== PC O-16:0_24:5 ==

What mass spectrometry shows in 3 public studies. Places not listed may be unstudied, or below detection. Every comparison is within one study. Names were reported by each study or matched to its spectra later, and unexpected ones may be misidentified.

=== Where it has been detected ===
- PANC-1 cells (Homo sapiens) — 2 studies
- MIA PaCa-2 cells (Homo sapiens) — 1 study
- testis (Mus musculus) — 1 study

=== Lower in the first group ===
- gemcitabine-resistant vs control — human Panc1 pancreatic ductal adenocarcinoma cells — 1.8x (n=3)